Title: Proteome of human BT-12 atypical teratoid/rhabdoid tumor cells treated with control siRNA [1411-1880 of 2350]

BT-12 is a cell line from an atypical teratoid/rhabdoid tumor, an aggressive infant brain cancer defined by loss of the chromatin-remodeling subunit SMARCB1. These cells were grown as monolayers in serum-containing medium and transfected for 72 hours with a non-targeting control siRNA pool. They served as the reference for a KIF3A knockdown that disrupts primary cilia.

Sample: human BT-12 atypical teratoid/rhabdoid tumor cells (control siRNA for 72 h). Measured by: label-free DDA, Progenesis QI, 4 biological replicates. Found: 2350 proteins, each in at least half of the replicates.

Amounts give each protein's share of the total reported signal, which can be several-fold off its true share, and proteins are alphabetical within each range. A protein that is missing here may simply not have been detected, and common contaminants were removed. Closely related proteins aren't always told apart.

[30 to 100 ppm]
Protein AATF (AATF); ATP-binding cassette sub-family D member 3 (ABCD3); Lysophosphatidylserine lipase ABHD12 (ABHD12); Malonate--CoA ligase ACSF3, mitochondrial (ACSF3); Actin-like protein 6A (ACTL6A); Adenosine kinase (ADK); ADP-dependent glucokinase (ADPGK); AH receptor-interacting protein (AIP); A-kinase anchor protein 13 (AKAP13); CD166 antigen (ALCAM); Anoctamin-6 (ANO6); Acidic leucine-rich nuclear phosphoprotein 32 family member B (ANP32B).
AP-2 complex subunit sigma (AP2S1); Damage-control phosphatase ARMT1 (ARMT1); Acid ceramidase (ASAH1); Probable bifunctional dTTP/UTP pyrophosphatase/methyltransferase protein (ASMTL); Asparagine synthetase [glutamine-hydrolyzing] (ASNS); Outer mitochondrial transmembrane helix translocase (ATAD1); ATP synthase mitochondrial F1 complex assembly factor 1 (ATPAF1); Ataxin-2-like protein (ATXN2L); Methylglutaconyl-CoA hydratase, mitochondrial (AUH); Barrier-to-autointegration factor (BANF1); Biliverdin reductase A (BLVRA); Flavin reductase (NADPH) (BLVRB).
Ribosome biogenesis protein BRX1 homolog (BRIX1); Calcium/calmodulin-dependent protein kinase type II subunit delta (CAMK2D); Caveolin-2 (CAV2); Cystathionine beta-synthase-like protein (CBSL); CD63 antigen (CD63); CDK5 regulatory subunit-associated protein 3 (CDK5RAP3); CCAAT/enhancer-binding protein zeta (CEBPZ); Calcineurin B homologous protein 1 (CHP1); Probable cytosolic iron-sulfur protein assembly protein CIAO1 (CIAO1); CDGSH iron-sulfur domain-containing protein 1 (CISD1); Clathrin interactor 1 (CLINT1); CAP-Gly domain-containing linker protein 1 (CLIP1).
Clusterin (CLU); Carboxymethylenebutenolidase homolog (CMBL); Contactin-associated protein 1 (CNTNAP1); COP9 signalosome complex subunit 3 (COPS3); COP9 signalosome complex subunit 7a (COPS7A); Coronin-7 (CORO7); Cytochrome c oxidase assembly protein COX20, mitochondrial (COX20); Carboxypeptidase D (CPD); Copine-3 (CPNE3); Cleavage and polyadenylation specificity factor subunit 2 (CPSF2); Casein kinase II subunit alpha' (CSNK2A2); Procathepsin L (CTSL).
Dynactin subunit 1 (DCTN1); L-xylulose reductase (DCXR); DDRGK domain-containing protein 1 (DDRGK1); ATP-dependent RNA helicase DDX18 (DDX18); Probable ATP-dependent RNA helicase DDX47 (DDX47); 2-oxoadipate dehydrogenase complex component E1 (DHTKD1); DnaJ homolog subfamily C member 10 (DNAJC10); DnaJ homolog subfamily C member 3 (DNAJC3); Deoxyuridine 5'-triphosphate nucleotidohydrolase, mitochondrial (DUT); Nondiscriminating glutamyl-tRNA synthetase EARS2, mitochondrial (EARS2); Evolutionarily conserved signaling intermediate in Toll pathway, mitochondrial (ECSIT); Enhancer of mRNA-decapping protein 4 (EDC4).
Translation initiation factor eIF2B subunit epsilon (EIF2B5); Eukaryotic translation initiation factor 4B (EIF4B); Zinc phosphodiesterase ELAC protein 2 (ELAC2); Elongin-B (ELOB); Elongin-C (ELOC); Elongator complex protein 1 (ELP1); ER membrane protein complex subunit 10 (EMC10); ER membrane protein complex subunit 8 (EMC8); Emerin (EMD); Enolase-phosphatase E1 (ENOPH1); Bifunctional epoxide hydrolase 2 (EPHX2); Epidermal growth factor receptor substrate 15-like 1 (EPS15L1).
GTPase Era, mitochondrial (ERAL1); ERI1 exoribonuclease 2 (ERI2); Exosome complex component RRP4 (EXOSC2); Exosome complex component RRP43 (EXOSC8); Fatty acid-binding protein 5 (FABP5); Protein FAM98A (FAM98A); Protein FAM98B (FAM98B); Fatty acyl-CoA reductase 1 (FAR1); Mitochondrial fission 1 protein (FIS1); Peptidyl-prolyl cis-trans isomerase FKBP8 (FKBP8); Formin-like protein 1 (FMNL1); Fascin (FSCN1).
pre-rRNA 2'-O-ribose RNA methyltransferase FTSJ3 (FTSJ3); Glucose-6-phosphate 1-dehydrogenase (G6PD); Lysosomal alpha-glucosidase (GAA); Glutamyl-tRNA(Gln) amidotransferase subunit B, mitochondrial (GATB); Growth/differentiation factor 15 (GDF15); Gem-associated protein 4 (GEMIN4); Gamma-glutamylcyclotransferase (GGCT); PDZ domain-containing protein GIPC1 (GIPC1); Golgi apparatus protein 1 (GLG1); Glucosamine 6-phosphate N-acetyltransferase (GNPNAT1); Histone H1.5 (H1-5); Histone H2A type 1-A (H2AC1).
Histone deacetylase 2 (HDAC2); Haloacid dehalogenase-like hydrolase domain-containing 5 (HDHD5); Hydroxymethylglutaryl-CoA synthase, cytoplasmic (HMGCS1); E3 ubiquitin-protein ligase HUWE1 (HUWE1); Isopentenyl-diphosphate Delta-isomerase 1 (IDI1); Importin-9 (IPO9); Immunity-related GTPase family Q protein (IRGQ); Inositol 1,4,5-trisphosphate receptor-interacting protein (ITPRIP); L-2-hydroxyglutarate dehydrogenase, mitochondrial (L2HGDH); Ragulator complex protein LAMTOR2 (LAMTOR2); Lysosomal-associated transmembrane protein 4A (LAPTM4A); VIP36-like protein (LMAN2L).
Alpha-2-macroglobulin receptor-associated protein (LRPAP1); U6 snRNA-associated Sm-like protein LSm2 (LSM2); Luc7-like protein 3 (LUC7L3); Lysophospholipase-like protein 1 (LYPLAL1); Melanoma-associated antigen D2 (MAGED2); Protein MAK16 homolog (MAK16); Mitochondrial assembly of ribosomal large subunit protein 1 (MALSU1); Dual specificity mitogen-activated protein kinase kinase 1 (MAP2K1); Methionine adenosyltransferase 2 subunit beta (MAT2B); Mitochondrial fission factor (MFF); Methylthioribose-1-phosphate isomerase (MRI1); Large ribosomal subunit protein uL23m (MRPL23).
Large ribosomal subunit protein mL41 (MRPL41); Large ribosomal subunit protein mL46 (MRPL46); Small ribosomal subunit protein mS25 (MRPS25); Small ribosomal subunit protein bS6m (MRPS6); Small ribosomal subunit protein uS7m (MRPS7); mRNA turnover protein 4 homolog (MRTO4); Moesin (MSN); Poly(A) RNA polymerase, mitochondrial (MTPAP); Myeloid-associated differentiation marker (MYADM); MYG1 exonuclease (MYG1); NEDD8-activating enzyme E1 regulatory subunit (NAE1); NAD(P)H-hydrate epimerase (NAXE).
Neural cell adhesion molecule 2 (NCAM2); Protein NDRG3 (NDRG3); NADH dehydrogenase [ubiquinone] 1 alpha subcomplex subunit 2 (NDUFA2); NADH dehydrogenase [ubiquinone] 1 alpha subcomplex assembly factor 4 (NDUFAF4); NADH dehydrogenase [ubiquinone] 1 beta subcomplex subunit 8, mitochondrial (NDUFB8); NADH dehydrogenase [ubiquinone] 1 beta subcomplex subunit 9 (NDUFB9); NADH dehydrogenase [ubiquinone] flavoprotein 3, mitochondrial (NDUFV3); Peptide-N(4)-(N-acetyl-beta-glucosaminyl)asparagine amidase (NGLY1); RNA-binding protein NOB1 (NOB1); Nucleolar complex protein 2 homolog (NOC2L); Nucleolar protein 11 (NOL11); Nucleolar protein 6 (NOL6).
NSFL1 cofactor p47 (NSFL1C); 5'-nucleotidase domain-containing protein 1 (NT5DC1); NudC domain-containing protein 1 (NUDCD1); Nucleoporin p54 (NUP54); Nuclear pore complex protein Nup85 (NUP85); Serine/threonine-protein kinase OSR1 (OXSR1); Polyadenylate-binding protein 2 (PABPN1); Protein kinase C and casein kinase substrate in neurons protein 3 (PACSIN3); RNA polymerase II-associated factor 1 homolog (PAF1); Platelet-activating factor acetylhydrolase IB subunit alpha1 (PAFAH1B3); Protein mono-ADP-ribosyltransferase PARP14 (PARP14); Protein mono-ADP-ribosyltransferase PARP4 (PARP4).
Proline-, glutamic acid- and leucine-rich protein 1 (PELP1); Phosphopentomutase (PGM2); Membrane-associated phosphatidylinositol transfer protein 1 (PITPNM1); Phospholipase A-2-activating protein (PLAA); Procollagen-lysine,2-oxoglutarate 5-dioxygenase 1 (PLOD1); Patatin-like phospholipase domain-containing protein 6 (PNPLA6); Pyridoxine-5'-phosphate oxidase (PNPO); GDP-fucose protein O-fucosyltransferase 1 (POFUT1); Palmitoyl-protein thioesterase 1 (PPT1); Guanine nucleotide-exchange factor SEC12 (PREB); Prolyl endopeptidase (PREP); cAMP-dependent protein kinase type I-alpha regulatory subunit (PRKAR1A).
U4/U6 small nuclear ribonucleoprotein Prp31 (PRPF31); Peroxiredoxin-like 2A (PRXL2A); Proteasome assembly chaperone 1 (PSMG1); Pseudouridylate synthase 1 homolog (PUS1); Periodic tryptophan protein 1 homolog (PWP1); Periodic tryptophan protein 2 homolog (PWP2); Ras-related protein Rab-21 (RAB21); Ras-related protein Rab-34 (RAB34); Ras-related protein Rab-35 (RAB35); mRNA export factor RAE1 (RAE1); Ras-related protein Ral-A (RALA); RNA-binding protein Raly (RALY).
Retinol dehydrogenase 13 (RDH13); GTP-binding protein Rheb (RHEB); Regulator of microtubule dynamics protein 1 (RMDN1); Ribosome production factor 2 homolog (RPF2); Small ribosomal subunit protein uS19 (RPS15); Ras-related protein R-Ras (RRAS); Ribosomal RNA processing protein 1 homolog A (RRP1); U3 small nucleolar RNA-interacting protein 2 (RRP9); Ras suppressor protein 1 (RSU1); RNA transcription, translation and transport factor protein (RTRAF); NAD(+) hydrolase SARM1 (SARM1); Spliceosome associated factor 3, U4/U6 recycling protein (SART3).
Ribosome maturation protein SBDS (SBDS); Scavenger receptor class A member 5 (SCARA5); Translocation protein SEC62 (SEC62); Translocation protein SEC63 homolog (SEC63); Selenide, water dikinase 1 (SEPHS1); Splicing factor 3B subunit 4 (SF3B4); Structural maintenance of chromosomes protein 2 (SMC2); Sorting nexin-5 (SNX5); Sorting nexin-9 (SNX9); VPS10 domain-containing receptor SorCS1 (SORCS1); Protein spinster homolog 1 (SPNS1); Spectrin beta chain, non-erythrocytic 1 (SPTBN1).
Serine/arginine-rich splicing factor 11 (SRSF11); Serine/arginine-rich splicing factor 6 (SRSF6); ATP-dependent RNA helicase SUPV3L1, mitochondrial (SUPV3L1); Surfeit locus protein 1 (SURF1); Symplekin (SYMPK); Nesprin-2 (SYNE2); Synaptojanin-2-binding protein (SYNJ2BP); Transcription elongation regulator 1 (TCERG1); Very-long-chain enoyl-CoA reductase (TECR); Fructose-2,6-bisphosphatase TIGAR (TIGAR); Mitochondrial import inner membrane translocase subunit Tim23 (TIMM23); Transmembrane 9 superfamily member 2 (TM9SF2).
Transmembrane 9 superfamily member 3 (TM9SF3); Transmembrane emp24 domain-containing protein 5 (TMED5); Tensin-3 (TNS3); TOM1-like protein 2 (TOM1L2); TOX high mobility group box family member 4 (TOX4); Tumor protein D54 (TPD52L2); Tropomyosin alpha-1 chain (TPM1); Tripeptidyl-peptidase 2 (TPP2); Thyroid receptor-interacting protein 6 (TRIP6); tRNA (guanine(27)-N(2))-dimethyltransferase (TRMT1L); Tetratricopeptide repeat protein 1 (TTC1); Tubulin gamma-1 chain (TUBG1).
Ubiquitin carboxyl-terminal hydrolase isozyme L5 (UCHL5); Ubiquitin recognition factor in ER-associated degradation protein 1 (UFD1); Ufm1-specific protease 2 (UFSP2); U3 small nucleolar RNA-associated protein 4 homolog (UTP4); Vasodilator-stimulated phosphoprotein (VASP); Vacuole membrane protein 1 (VMP1); Vacuolar protein sorting-associated protein 26A (VPS26A); Vacuolar protein sorting-associated protein 29 (VPS29); Actin-binding protein WASF2 (WASF2); WASH complex subunit 5 (WASHC5); WD repeat-containing protein 36 (WDR36); WD repeat-containing protein 43 (WDR43).
Tyrosine--tRNA ligase, mitochondrial (YARS2); Zinc finger CCCH-type antiviral protein 1 (ZC3HAV1); Zinc finger RNA-binding protein (ZFR).

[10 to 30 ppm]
Acyl-CoA dehydrogenase family member 11 (ACAD11); Acyl-coenzyme A thioesterase 13 (ACOT13); Long-chain-fatty-acid--CoA ligase 1 (ACSL1); Glycogen debranching enzyme (AGL); Chitobiosyldiphosphodolichol beta-mannosyltransferase (ALG1); Alpha-1,3/1,6-mannosyltransferase ALG2 (ALG2); Amphoterin-induced protein 2 (AMIGO2); Serine/threonine-protein phosphatase 6 regulatory ankyrin repeat subunit A (ANKRD28); AP-3 complex subunit delta-1 (AP3D1); Arfaptin-1 (ARFIP1); Actin-related protein 2/3 complex subunit 3 (ARPC3); Autophagy-related protein 9A (ATG9A); Endoplasmic reticulum transmembrane helix translocase (ATP13A1); V-type proton ATPase subunit H (ATP6V1H); ATP synthase mitochondrial F1 complex assembly factor 2 (ATPAF2); Ataxin-10 (ATXN10); 2-oxoisovalerate dehydrogenase subunit beta, mitochondrial (BCKDHB); BH3-interacting domain death agonist (BID); Golgi-resident adenosine 3',5'-bisphosphate 3'-phosphatase (BPNT2).
Transcription factor BTF3 homolog 4 (BTF3L4); Bystin (BYSL); Calpain small subunit 1 (CAPNS1); Caspase-3 (CASP3); Coiled-coil domain-containing protein 6 (CCDC6); Parafibromin (CDC73); Centromere protein V (CENPV); Chromodomain-helicase-DNA-binding protein 4 (CHD4); UMP-CMP kinase (CMPK1); Protein canopy homolog 3 (CNPY3); Cytochrome c oxidase assembly factor 6 homolog (COA6); Coatomer subunit gamma-2 (COPG2); Ubiquinone biosynthesis protein COQ9, mitochondrial (COQ9); Cytochrome c oxidase assembly protein COX11, mitochondrial (COX11); Copine-1 (CPNE1); Cleavage and polyadenylation specificity factor subunit 1 (CPSF1); Probable carboxypeptidase X1 (CPXM1); Cellular retinoic acid-binding protein 1 (CRABP1); Catenin delta-1 (CTNND1).
RNA polymerase-associated protein CTR9 homolog (CTR9); Cullin-2 (CUL2); Cytoplasmic FMR1-interacting protein 1 (CYFIP1); CXXC motif containing zinc binding protein (CZIB); Derlin-1 (DERL1); D-glutamate cyclase, mitochondrial (DGLUCY); Delta(24)-sterol reductase (DHCR24); 7-dehydrocholesterol reductase (DHCR7); ATP-dependent RNA helicase DHX30 (DHX30); Protein diaphanous homolog 1 (DIAPH1); DnaJ homolog subfamily C member 7 (DNAJC7); Dipeptidyl peptidase 9 (DPP9); Cytoplasmic dynein 1 light intermediate chain 1 (DYNC1LI1); Probable rRNA-processing protein EBP2 (EBNA1BP2); Enhancer of mRNA-decapping protein 3 (EDC3); Early endosome antigen 1 (EEA1); Eukaryotic translation initiation factor 1 (EIF1); Translation initiation factor eIF2B subunit delta (EIF2B4); ER membrane protein complex subunit 3 (EMC3).
Endonuclease domain-containing 1 protein (ENDOD1); Ephrin type-A receptor 2 (EPHA2); Endoplasmic reticulum aminopeptidase 2 (ERAP2); Exosome complex component 10 (EXOSC10); Exosome complex component RRP40 (EXOSC3); Constitutive coactivator of PPAR-gamma-like protein 1 (FAM120A); Ferrochelatase, mitochondrial (FECH); Fibroblast growth factor 2 (FGF2); Four and a half LIM domains protein 2 (FHL2); Flotillin-1 (FLOT1); Formin-binding protein 1-like (FNBP1L); FAD-dependent oxidoreductase domain-containing protein 1 (FOXRED1); Protein furry homolog-like (FRYL); Lysosomal acid glucosylceramidase (GBA1); Golgi-specific brefeldin A-resistance guanine nucleotide exchange factor 1 (GBF1); Golgin subfamily A member 2 (GOLGA2); Golgi phosphoprotein 3 (GOLPH3); Golgi reassembly-stacking protein 2 (GORASP2); Growth factor receptor-bound protein 2 (GRB2).
GTP-binding protein 10 (GTPBP10); Glycogen [starch] synthase, muscle (GYS1); Probable E3 ubiquitin-protein ligase HERC4 (HERC4); Hexokinase-1 (HK1); Heterogeneous nuclear ribonucleoprotein L-like (HNRNPLL); Heterochromatin protein 1-binding protein 3 (HP1BP3); HCLS1-binding protein 3 (HS1BP3); Estradiol 17-beta-dehydrogenase 11 (HSD17B11); Heat shock 70 kDa protein 14 (HSPA14); Iron-sulfur cluster assembly factor IBA57, mitochondrial (IBA57); Protein Red (IK); Integrin-linked kinase-associated serine/threonine phosphatase 2C (ILKAP); Inositol monophosphatase 1 (IMPA1); Inverted formin-2 (INF2); Isochorismatase domain-containing protein 1 (ISOC1); Integrin alpha-5 (ITGA5); Lysine-specific histone demethylase 1A (KDM1A); Kynurenine--oxoglutarate transaminase 3 (KYAT3); Ragulator complex protein LAMTOR1 (LAMTOR1).
Ribosomal biogenesis protein LAS1L (LAS1L); Protein LSM12 (LSM12); Putative RNA-binding protein Luc7-like 2 (LUC7L2); Dual specificity mitogen-activated protein kinase kinase 2 (MAP2K2); Membrane-bound acylglycerophosphatidylinositol O-acyltransferase MBOAT7 (MBOAT7); [F-actin]-monooxygenase MICAL2 (MICAL2); MMS19 nucleotide excision repair protein homolog (MMS19); Myosin phosphatase Rho-interacting protein (MPRIP); Double-strand break repair protein MRE11 (MRE11); Large ribosomal subunit protein uL10m (MRPL10); Large ribosomal subunit protein mL62 (MRPL58); Small ribosomal subunit protein uS2m (MRPS2); DNA mismatch repair protein Msh2 (MSH2); NADH-ubiquinone oxidoreductase chain 5 (MT-ND5); Mitochondrial fission process protein 1 (MTFP1); Mitochondrial fission regulator 1-like (MTFR1L); Myotrophin (MTPN); Unconventional myosin-VI (MYO6); N-alpha-acetyltransferase 50 (NAA50).
Asparaginyl-tRNA synthetase (NARS2); Condensin complex subunit 3 (NCAPG); Nuclear cap-binding protein subunit 2 (NCBP2); NADH dehydrogenase [ubiquinone] 1 alpha subcomplex subunit 3 (NDUFA3); NADH dehydrogenase [ubiquinone] 1 alpha subcomplex assembly factor 2 (NDUFAF2); NADH dehydrogenase [ubiquinone] iron-sulfur protein 6, mitochondrial (NDUFS6); Nectin-2 (NECTIN2); Sialidase-1 (NEU1); Neuroguidin (NGDN); Nucleoside diphosphate kinase 3 (NME3); Ribosome biogenesis protein NSA2 homolog (NSA2); Nuclear pore complex protein Nup153 (NUP153); Nucleoporin Nup37 (NUP37); Nucleoporin Nup43 (NUP43); Nuclear RNA export factor 1 (NXF1); 3-oxoacyl-[acyl-carrier-protein] synthase, mitochondrial (OXSM); Prolyl 3-hydroxylase 2 (P3H2); Prolyl 3-hydroxylase 3 (P3H3); Lymphokine-activated killer T-cell-originated protein kinase (PBK).
Phosducin-like protein 3 (PDCL3); Pescadillo homolog (PES1); Prefoldin subunit 2 (PFDN2); Phosphatidylinositol-binding clathrin assembly protein (PICALM); GPI-anchor transamidase component PIGT (PIGT); Peptidyl-prolyl cis-trans isomerase NIMA-interacting 1 (PIN1); Pirin (PIR); Phosphatidylinositol transfer protein beta isoform (PITPNB); 1-phosphatidylinositol 4,5-bisphosphate phosphodiesterase delta-3 (PLCD3); Phospholipid phosphatase 2 (PLPP2); Phospholipid scramblase 1 (PLSCR1); Polymerase delta-interacting protein 3 (POLDIP3); DNA-directed RNA polymerase II subunit RPB2 (POLR2B); Peptidyl-prolyl cis-trans isomerase C (PPIC); Peptidyl-prolyl cis-trans isomerase F, mitochondrial (PPIF); Protein phosphatase 1G (PPM1G); Protein phosphatase methylesterase 1 (PPME1); Protein kinase C alpha type (PRKCA); Protein kinase C iota type (PRKCI).
Proline dehydrogenase 1, mitochondrial (PRODH); PC4 and SFRS1-interacting protein (PSIP1); Proteasome inhibitor PI31 subunit (PSMF1); Protein tyrosine phosphatase type IVA 1 (PTP4A1); Pumilio homolog 3 (PUM3); Transcriptional activator protein Pur-alpha (PURA); Dihydropteridine reductase (QDPR); Glutaminyl-peptide cyclotransferase-like protein (QPCTL); Ras-related protein Rab-5A (RAB5A); Ras-related protein Rab-5B (RAB5B); Geranylgeranyl transferase type-2 subunit alpha (RABGGTA); RNA-binding protein 10 (RBM10); RNA-binding protein 12 (RBM12); All-trans-retinol 13,14-reductase (RETSAT); RNA-binding protein with serine-rich domain 1 (RNPS1); Replication protein A 14 kDa subunit (RPA3); RNA polymerase II-associated protein 3 (RPAP3); Regulation of nuclear pre-mRNA domain-containing protein 2 (RPRD2); Small ribosomal subunit protein uS14 (RPS29).
Ribosomal protein S6 kinase alpha-1 (RPS6KA1); Ribosomal RNA processing protein 1 homolog B (RRP1B); NAD(P)H oxidoreductase RTN4IP1, mitochondrial (RTN4IP1); RUN and FYVE domain-containing protein 1 (RUFY1); SUMO-activating enzyme subunit 1 (SAE1); Protein SCO1 homolog, mitochondrial (SCO1); Syndecan-1 (SDC1); Protein transport protein Sec61 subunit beta (SEC61B); Splicing factor 3B subunit 6 (SF3B6); Sigma non-opioid intracellular receptor 1 (SIGMAR1); Solute carrier family 12 member 2 (SLC12A2); Solute carrier family 12 member 9 (SLC12A9); Choline transporter-like protein 2 (SLC44A2); Sodium-driven chloride bicarbonate exchanger (SLC4A10); SWI/SNF-related matrix-associated actin-dependent regulator of chromatin subfamily A member 5 (SMARCA5); Structural maintenance of chromosomes flexible hinge domain-containing protein 1 (SMCHD1); Sphingomyelin phosphodiesterase (SMPD1); Sorting nexin-6 (SNX6); Mitochondrial inner membrane m-AAA protease component paraplegin (SPG7).
28S rRNA (uridine-N(3))-methyltransferase (SPOUT1); Double-stranded RNA-binding protein Staufen homolog 1 (STAU1); Syntaxin-11 (STX11); Syntaxin-12 (STX12); Syntaxin-7 (STX7); Syntaxin-8 (STX8); Inactive C-alpha-formylglycine-generating enzyme 2 (SUMF2); Transcription elongation factor SPT6 (SUPT6H); Synaptogyrin-2 (SYNGR2); Transforming acidic coiled-coil-containing protein 1 (TACC1); Threonine--tRNA ligase, mitochondrial (TARS2); Transducin beta-like protein 2 (TBL2); Thimet oligopeptidase (THOP1); Complex I assembly factor TIMMDC1, mitochondrial (TIMMDC1); Tight junction protein 1 (TJP1); Transmembrane emp24 domain-containing protein 4 (TMED4); Transmembrane protein 201 (TMEM201); Toll-interacting protein (TOLLIP); Tumor protein p63-regulated gene 1-like protein (TPRG1L).
Cdc42-interacting protein 4 (TRIP10); CCA tRNA nucleotidyltransferase 1, mitochondrial (TRNT1); Pre-rRNA-processing protein TSR1 homolog (TSR1); Ubiquitin-like modifier-activating enzyme 6 (UBA6); Nucleolar transcription factor 1 (UBTF); Protein unc-45 homolog A (UNC45A); Ubiquitin carboxyl-terminal hydrolase 39 (USP39); U3 small nucleolar RNA-associated protein 14 homolog A (UTP14A); U3 small nucleolar RNA-associated protein 15 homolog (UTP15); Vacuolar protein sorting-associated protein 4A (VPS4A); WASH complex subunit 2C (WASHC2C); WD repeat-containing protein 18 (WDR18); Xaa-Pro aminopeptidase 1 (XPNPEP1); Exportin-5 (XPO5); Exportin-T (XPOT); YLP motif-containing protein 1 (YLPM1); Zinc finger CCCH domain-containing protein 14 (ZC3H14); Zinc finger CCCH domain-containing protein 15 (ZC3H15).